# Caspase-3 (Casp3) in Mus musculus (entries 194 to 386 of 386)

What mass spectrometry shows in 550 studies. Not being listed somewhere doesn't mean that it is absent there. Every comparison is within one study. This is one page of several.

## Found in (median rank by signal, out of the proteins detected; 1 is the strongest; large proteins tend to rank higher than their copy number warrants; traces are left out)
- subcutaneous white adipose tissue	rank 2300 of 6100 (3 studies, 1600 to 2800)
- ileum	rank 1900 of 3800 (2 studies, 1100 to 2700)
- blood plasma	rank 1500 of 2400 (1 study)
- pericytes	rank 2200 of 5000 (1 study)
- aorta	rank 2000 of 4200 (2 studies, 1100 to 2900)
- gonadal white adipocytes	rank 2700 of 7600 (1 study)
- cerebrospinal fluid	rank 1600 of 2800 (1 study)
- spleen B cells	rank 2400 of 5900 (2 studies, 2100 to 2600)
- cerebellum	rank 2400 of 6000 (5 studies, 660 to 3600)
- tendon	rank 1500 of 2300 (1 study)
- epididymal white adipose tissue	rank 2300 of 5500 (4 studies, 1800 to 2900)
- liver sinusoidal endothelial cells	rank 2600 of 6500 (1 study)
- naive CD4+ T cells	rank 2000 of 3800 (2 studies, 1900 to 2000)
- hepatocytes	rank 2300 of 4900 (4 studies, 1200 to 3500)
- pancreas	rank 2800 of 7400 (2 studies, 2600 to 3100)
- mixed forebrain culture	rank 1900 of 3300 (1 study)
- morula	rank 2200 of 4300 (2 studies, 2000 to 2300)
- forepaw	rank 2000 of 3500 (1 study)
- cortex	rank 2700 of 6700 (1 study)
- primary hepatocytes	rank 2400 of 4900 (2 studies, 1900 to 2900)
- retina	rank 2700 of 5900 (6 studies, 1800 to 3000)
- hippocampus	rank 2800 of 6700 (9 studies, middle half 1600 to 4400)
- brown adipose tissue	rank 2700 of 6000 (5 studies, 2500 to 3400)
- osteoclasts	rank 2100 of 3400 (1 study)
- glomerulus	rank 2700 of 6100 (3 studies, 1800 to 3000)
- blastocyst	rank 2600 of 5200 (2 studies, 2500 to 2600)
- NCU10K cells	rank 2100 of 3600 (1 study)
- kidney medullary cells	rank 2300 of 4200 (1 study)
- lung adenocarcinoma cells	rank 2700 of 5500 (1 study)
- naive CD8+ T cells	rank 2500 of 4700 (2 studies, 2400 to 2500)
- late 2-cell embryo	rank 2600 of 5200 (2 studies)
- heart	rank 2500 of 4800 (8 studies, middle half 2000 to 2900)
- testis	rank 3400 of 8400 (3 studies, 3000 to 4800)
- spinal cord stem cell cultures	rank 2600 of 4900 (1 study)
- spinal cord	rank 2800 of 5300 (2 studies, 1200 to 4300)
- N9 microglia	rank 3000 of 6300 (1 study)
- thoracic aorta	rank 3400 of 7900 (1 study)
- pancreatic islets	rank 3500 of 8400 (3 studies, 2900 to 5700)
- spermatogonia	rank 3300 of 7300 (1 study)
- brainstem	rank 2800 of 5000 (2 studies, 1000 to 4600)
- forebrain excitatory neurons	rank 2800 of 4700 (1 study)
- midbrain	rank 2900 of 5100 (1 study)
- adipose tissue	rank 3300 of 6500 (1 study)
- kidney tubules	rank 3200 of 6100 (2 studies, 3100 to 3300)
- liver endothelial cells	rank 2800 of 4100 (1 study)
- prefrontal cortex	rank 3500 of 6200 (1 study)
- dorsal root ganglion	rank 4200 of 8800 (2 studies, 4000 to 4400)
- brain	rank 3600 of 6000 (25 studies, middle half 1800 to 3800)
- neural retina	rank 3700 of 6200 (2 studies, 3600 to 3900)
- colon epithelium (Mus musculus with Citrobacter rodentium)	rank 3800 of 6300 (1 study)
- soleus muscle	rank 3400 of 5000 (3 studies, 2800 to 3400)
- right atrium	rank 3700 of 5500 (1 study)
- diaphragm	rank 4100 of 6100 (1 study)
- forebrain	rank 4700 of 7600 (1 study)
- striatum	rank 4700 of 7800 (3 studies, 3100 to 5700)
- hypothalamus	rank 4700 of 7100 (3 studies, 2100 to 5000)
- thalamus	rank 5400 of 8800 (1 study)

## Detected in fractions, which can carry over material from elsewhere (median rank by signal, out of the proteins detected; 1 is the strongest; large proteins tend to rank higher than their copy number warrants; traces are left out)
- cortical neuron neurites, neurites	rank 200 of 4500 (1 study)
- C2C12 cells, cytoplasm	rank 370 of 6900 (1 study)
- small intestinal epithelial cells, cytosol	rank 370 of 4900 (1 study)
- cortical cultures, culture medium (Mus musculus with Human alphaherpesvirus 1)	rank 280 of 2600 (1 study)
- cortical neuron soma, soma	rank 490 of 5800 (1 study)
- pancreatic cancer cell lines, culture medium	rank 180 of 650 (1 study)
- stem cells, chromatin	rank 520 of 4300 (1 study)
- cytotoxic T cells, culture medium	rank 260 of 1000 (1 study)
- cortical cultures, culture medium	rank 410 of 2500 (1 study)
- pancreatic cancer cells, culture medium	rank 440 of 2800 (1 study)
- 9091 pancreatic cancer cells, culture medium	rank 510 of 2700 (1 study)
- bone marrow, cytoplasm	rank 910 of 7300 (1 study)
- 8661 pancreatic cancer cells, culture medium	rank 590 of 2600 (1 study)
- frontal cortex, synaptosomes	rank 680 of 3100 (1 study)
- hepatic stellate cells, cytosol	rank 720 of 3100 (1 study)
- mesothelial cells, cytosol	rank 900 of 4200 (1 study)
- E0771 LM2 cells, plasma membrane	rank 830 of 3300 (1 study)
- bone marrow, membranes	rank 1400 of 8900 (1 study)
- T-cell blasts, T-cell immunological synaptosomes	rank 900 of 3300 (1 study)
- bone marrow neutrophils, neutrophil extracellular traps	rank 1100 of 4600 (1 study)
- embryonic stem cells, nucleus	rank 1100 of 4200 (1 study)
- T-cell blasts, exosomes	rank 930 of 3100 (1 study)
- cerebral cortex, cytosol	rank 1600 of 8200 (1 study)
- gonadal white adipocytes, culture medium	rank 1600 of 6900 (1 study)
- hippocampus, cytosol	rank 1700 of 7800 (1 study)
- embryonic stem cells, chromatin	rank 1600 of 6100 (2 studies, 1200 to 2000)
- liver, cytoplasm	rank 1900 of 6600 (1 study)
- brain microvessels, microvascular fragments	rank 2600 of 9100 (1 study)

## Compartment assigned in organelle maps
- cytosol	E14TG2a cells
- cytoplasm	liver

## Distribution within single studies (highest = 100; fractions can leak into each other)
- liver 100, kidney 59, brain 51
- thymus 100, spleen 30, lung 16, kidney 6
- BV-2 cells 100, cultured microglia 50, microglia 22
- liver 100, kidney 55, brain 45
- bone marrow 100, spleen 89, small intestine 80, large intestine 61, down to skeletal muscle 10
- paw skin 100, dorsal spinal cord 58, sciatic nerve 54, dorsal root ganglion 40
- fractions of neural stem cells: cytosol 100, whole 50, nucleus 6
- fractions of 4T1 cells: large extracellular vesicles 100, small extracellular vesicles 97, 2800 g pellet 62, motile vesicles 47, down to blebbisomes 42

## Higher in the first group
- CD19+ B cells sorted from lymph nodes of adult C57BL/6 mice | LPS and IL-4 (24 h) vs naive | 1.5× (n=3)
- splenic CD23+ B cells from mice, purified and stimulated in vitro | TLR9 ligand added vs none, in wild-type B cells stimulated with anti-IgM and anti-CD40 | 1.4× (n=4)
- splenic CD23+ B cells from mice, purified and stimulated in vitro | TLR9 ligand added vs none, in Rock1 knockout B cells stimulated with anti-IgM and anti-CD40 | 1.4× (n=4)
- B cells purified from lymph nodes of adult C57BL/6 mice | anti-CD40 + IL-4 (40 h) vs naive | 3.5× (n=3)
- B cells purified from lymph nodes of adult C57BL/6 mice | anti-IgM (40 h) vs naive | 4.5× (n=3)
- B cells purified from lymph nodes of adult C57BL/6 mice | anti-IgM + anti-CD40 (40 h) vs naive | 6× (n=3)
- B cells purified from lymph nodes of adult C57BL/6 mice | anti-IgM + anti-CD40 + IL-4 (40 h) vs naive | 3.9× (n=3)
- B cells purified from lymph nodes of adult C57BL/6 mice | anti-IgM + IL-4 (40 h) vs naive | 3× (n=3)
- conditioned medium (secretome) of cultured wild-type mouse bone marrow-derived macrophages | M1 polarisation vs M0, wild-type macrophages | 1.7× (n=4)
- CD8+ T cells from wild-type mice | CD3/CD28 stimulation for 48 h vs not stimulated, Foxk1 knockout | 5.4× (n=4)
- cerebral cortex of 10-day-old mice | Pex2 knockout vs control | 1.5× (n=5)
- corpus callosum of mice | lysolecithin lesion at 7 dpi vs no injection | 1.6× (n=4)
- female 1.8 XX mouse embryonic stem cells | XO vs XX wild type | 1.6× (n=6)
- chromatin purified by SPACE from 46C mouse embryonic stem cells | 2i + LIF medium vs serum + LIF medium | 1.9× (n=2)
- epiblast-like cells differentiated for 48 h from mouse J1 embryonic stem cells vs naive mouse J1 embryonic stem cells cultured in 2i/LIF | epiblast-like cells (48 h differentiation) vs naive embryonic stem cells, both wild type | 1.7× (n=3)
- forepaws of mice | RDEB vs wild type, 3-4 weeks old | 4.2× (n=3)
- mouse embryonic stem cell-derived gastruloids | 48 h vs 0 h | 1.7× (n=3)
- mouse embryonic stem cell-derived gastruloids | 72 h vs 0 h | 1.6× (n=3)
- mouse embryonic stem cell-derived gastruloids | 96 h vs 0 h | 1.8× (n=3)
- mouse embryonic stem cell-derived gastruloids | 120 h vs 0 h | 2× (n=3)
- organic phase (non-RNA-bound) protein fraction (OOPS) of mouse iKras pancreatic ductal adenocarcinoma cells | Kras G12D induction (doxycycline 24 h) vs uninduced | 1.8× (n=8)
- mouse oocytes and preimplantation embryos | late 2-cell embryo vs late 1-cell embryo | quantified only in late 2-cell (n=3)
- liver of C57BL/6J mice | 4 weeks vs 1 week of age | 1.7× (n=10)
- livers of adult female mice after 24 h fasting | hepatocyte Tsc1 knockout with RagA GTP vs wild type | 1.4× (n=4)
- cytoplasmic fraction of livers from 3-month-old C57BL/6 mice | hepatocyte-specific Atg7 knockout vs control | 1.9×
- allograft tumors of mouse melanoma cells grown in C57BL/6 mice | Ndufs4 knockout vs non-targeting control | 1.3× (n=4)
- purified monocytic myeloid-derived suppressor cells differentiated ex vivo from bone marrow of C57BL/6 mice vs ex vivo differentiated bone marrow-derived myeloid cells of C57BL/6 mice cultured in B16F0-MCSF conditioned medium | monocytic MDSC vs TAM | 4.1× (n=3)
- naive CD4+ T cells purified from spleens of mice | 24 h activation with anti-CD3/CD28 vs resting, young mice | 2.8× (n=3)
- neocortex lysate of CD-1 mice | E15.5 vs E14 | 1.6× (n=3)
- NIH3T3 mouse fibroblast stable clones expressing human Erk1 | Erk1 R84H vs wild-type Erk1, day 3 | 1.7× (n=3)
- right ventricle of mice | Pkp2 conditional knockout vs control | 2.7× (n=5)
- right ventricle of adult mice | high-fat diet, L-NAME and chronic hypoxia vs standard chow diet | quantified only in RV RV-HFpEF (n=4)
- right ventricle of adult mice | chronic hypoxia vs standard chow diet (normoxia) | quantified only in RV hypoxia (n=4)
- sciatic nerve of 4-week-old female mice | spared nerve injury vs sham surgery, 14 days after | 1.7× (n=5)
- sciatic nerve of 4-week-old male mice | spared nerve injury vs sham surgery, 14 days after | 2.2× (n=6)
- sorted male germ cells from mouse testis | early pachytene vs zygotene spermatocytes | 2.2× (n=3)
- flow-sorted splenic CD4+ T cells from Plasmodium chabaudi-infected mice at day 6 of infection | activated (CD11a-positive) vs control (CD11a-negative) CD4+ T cells, in wild-type mice | 5.4× (n=3)
- flow-sorted splenic CD4+ T cells from Plasmodium chabaudi-infected mice at day 6 of infection | activated (CD11a-positive) vs control (CD11a-negative) CD4+ T cells, in P2rx7 knockout mice | 1.8× (n=3)
- subcutaneous white adipose tissue of male C57BL/6J mice | cold (5 °C) vs thermoneutral (30 °C), 3 weeks | 1.6× (n=5)
- visceral white adipose tissue of adult male C57BL/6 mice | high-fat diet vs control diet | 1.6× (n=6)

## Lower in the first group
- secreted proteins in concentrated culture supernatant of mouse 9091 pancreatic cancer cells | trametinib plus nintedanib (7 days) vs untreated | 2.1× (n=3)
- brain of C57BL/6J mice | 4 weeks vs 1 week of age | 10× (n=9)
- interscapular brown adipose tissue of mice | high-fat diet vs normal chow diet | 1.4× (n=4)
- primary CD4+ T cells from mice transduced with a Foxk1 vector vs primary CD4+ T cells from mice transduced with an empty vector | FOXK1 overexpression vs empty vector, both activated with CD3/CD28 for 48 h | 1.6× (n=4)
- EpCAM+ colonic epithelial cells sorted from distal colon of C57BL/6 mice | wild-type C. rodentium-attached cells (6 dpi) vs uninfected | 4.1× (n=3)
- EpCAM+ colonic epithelial cells sorted from distal colon of C57BL/6 mice | CRM12 C. rodentium-attached cells (6 dpi) vs uninfected | 3.6× (n=3)
- EpCAM+ colonic epithelial cells sorted from distal colon of C57BL/6 mice | C. rodentium-attached vs non-attached cells, CRM12 infection at 6 dpi | 1.6× (n=3)
- mouse embryonic fibroblasts and early iPSC colonies during reprogramming with Yamanaka factors | CYLD-deficient vs wild-type, day 3 of reprogramming | 1.8× (n=3)
- mouse embryonic fibroblasts and early iPSC colonies during reprogramming with Yamanaka factors | CYLD-deficient vs wild-type, day 4 of reprogramming | 1.8× (n=3)
- mouse EPP2 pancreatic cancer cells with doxycycline-induced Cas9 | Elp3 knockout vs control, both with 50 nM rapamycin | 1.5× (n=5)
- intestinal epithelial cells isolated from the colon of mice | wild-type Citrobacter rodentium infection vs uninfected | 1.5× (n=2)
- kidney of C57BL/6J mice | 4 weeks vs 1 week of age | 1.5× (n=10)
- whole lenses of postnatal day 1 C57BL/6J mice vs whole lenses of embryonic day 15.5 C57BL/6J mice | postnatal day 1 vs embryonic day 15.5, wild type | 1.6× (n=3)
- liver of adult male C57BL/6J mice | high-fat diet vs normal chow diet | 1.6× (n=2)
- liver of adult male C57BL/6J mice | high-fat diet alternating with ketogenic diet vs high-fat diet alone | 1.7× (n=2)
- liver of mice | liver-specific Lonp1 knockout vs wild type | 1.6× (n=3)
- liver of male C57BL/6J mice | cold (5 °C) vs thermoneutral (30 °C), 3 weeks | 1.5× (n=8)
- cytoplasmic fraction of livers from 3-month-old C57BL/6 mice | p62 T352A knock-in vs p62 wild type, both with hepatocyte Atg7 knockout | 1.6×
- mouse lung tumor-derived cells expressing Eml4-Alk variant 1 | alectinib vs DMSO | 2.7× (n=4)
- mouse lung tumor-derived cells expressing Eml4-Alk variant 1 | brigatinib vs DMSO | 3× (n=4)
- mouse lung tumor-derived cells expressing Eml4-Alk variant 1 | lorlatinib vs DMSO | 3.1× (n=4)
- mouse lung tumor-derived cells expressing Eml4-Alk variant 3 | lorlatinib vs DMSO | 2.3× (n=4)
- CD11b-positive microglia isolated from cerebrum of mice | APP NL-G-F knock-in vs wild type, 12 months old | 1.5× (n=3)
- mouse NIH/3T3 fibroblasts | cycloheximide vs control | 1.8× (n=4)
- sorted male germ cells from mouse testis | zygotene vs leptotene spermatocytes | 1.7× (n=3)
- sorted male germ cells from mouse testis | early diplotene vs late pachytene spermatocytes | 3× (n=3)
- spleen of C57BL/6J mice | 4 weeks vs 1 week of age | 1.7× (n=10)

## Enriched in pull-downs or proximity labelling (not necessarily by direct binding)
- streptavidin pull-downs of biotinylated proteins from cortex of adult mice with astrocyte-specific AAV expression | astrocyte TurboID pull-down vs tdTomato control pull-down, both PBS-injected | 2.5× (n=3)
- phagosome lumen proximity-labeling pull-downs from immortalized mouse bone marrow-derived macrophages | HRP-coated E. coli phagosome labeling vs unlabeled E. coli control | quantified only in HRP E. coli (n=3)
- acyl-biotin exchange pull-downs from immortalized mouse bone marrow-derived macrophages | hydroxylamine-treated vs no-hydroxylamine control, untreated cells | 6.5× (n=3)
- acyl-biotin exchange pull-downs from immortalized mouse bone marrow-derived macrophages | hydroxylamine-treated vs no-hydroxylamine control, LPS-stimulated cells | 7.9× (n=3)
- benzonase-treated chromatin immunoprecipitates from formaldehyde-crosslinked liver of C57BL/6N mice | PROX1 pull-down vs IgG control, with benzonase | quantified only in PROX1 (n=4)
- chromatin immunoprecipitates from formaldehyde-crosslinked liver of C57BL/6N mice | PROX1 pull-down vs IgG control | quantified only in PROX1 (n=4)
- streptavidin pull-downs of biotinylated proteins from S-phase synchronized mouse NIH3T3 cells | MCM2-TurboID pull-down vs control | 2.2× (n=2)

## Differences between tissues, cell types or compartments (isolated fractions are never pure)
- extracellular vesicles from mouse 4T1 breast cancer cells | MoVes vs small EVs | 1.9× lower (n=3)
- extracellular vesicles from mouse 4T1 breast cancer cells | MoVes vs large EVs | 2.5× lower (n=3)
- Mus musculus | brain capillary fraction vs whole brain lysate | 6.5× lower (n=4)
- Mus musculus | GFP-positive interneurons vs GFP-negative cells, both from sham mice | 1.9× higher (n=6)
- Mus musculus | GFP-positive interneurons vs GFP-negative cells, both sham | 1.8× higher (n=6)
- Mus musculus | distal vs proximal colon epithelium | 2.1× lower (n=4)
- Mus musculus nuclear extract | kidney vs liver, ZT10 | 2.5× lower (n=3)
- Mus musculus | liver vs brain | 1.9× higher (n=2)
- Mus musculus | liver vs brain | 2.2× higher (n=2)
- Mus musculus nuclear extract | lung vs liver, ZT7 | 1.6× higher (n=3)
- Mus musculus nuclear extract | lung vs liver, ZT10 | 2.5× lower (n=3)
- mouse neural stem cells | nucleus vs whole cell input | 8.7× lower (n=4)
- mouse neural stem cells | nucleus vs cytosol | 17× lower (n=4)
- Mus musculus | sorted mast cells vs total peritoneal exudate cells | 5× higher (n=6)
- Mus musculus | preCFU-E vs preMegE, both wild type | 2.2× higher (n=3)
- Mus musculus T-cell blasts | CD8+ vs CD4+ T-cell blast lysate | 1.6× higher (n=3)
- Mus musculus | thymus vs spleen | 2.9× higher (n=3)

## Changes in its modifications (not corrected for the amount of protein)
- S12 phosphorylation (P70677): mouse Ba/F3 pro-B cells expressing JAK2 | JAK2 V617F vs wild-type JAK2, both untreated | 1.7× lower (n=4)
- S12 phosphorylation (P70677): mouse embryonic stem cells (E14TG2a) differentiated towards epiblast-like cells | 72 h of epiblast-like cell induction vs untreated | 2.8× higher (n=4)
- S26 phosphorylation (P70677): quiescent primary lung fibroblasts from mice, grown to confluence in culture | 32 °C vs 37 °C, both in 350 mOsm/l medium | 1.6× lower (n=2)
- S26 phosphorylation (P70677): mouse NMuMG mammary epithelial cells stably expressing the indicated construct | Fgfr2 lacking exon 18 overexpression vs GFP | 3.9× higher (n=4)
- S26 phosphorylation (P70677): mouse NMuMG mammary epithelial cells stably expressing the indicated construct | Fgfr2 lacking exon 18 fused to Bicc1 vs full-length Fgfr2 fused to Bicc1 | 3.2× higher (n=3)
- Y203 phosphotyrosine (P70677): mouse NMuMG mammary epithelial cells stably expressing the indicated construct | Fgfr2 lacking exon 18 vs full-length Fgfr2 | quantified only in Fgfr2-dE18 (n=3)
- Y32 phosphotyrosine (P70677): mouse NMuMG mammary epithelial cells stably expressing the indicated construct | Fgfr2 lacking exon 18 vs full-length Fgfr2 | 2.8× higher (n=3)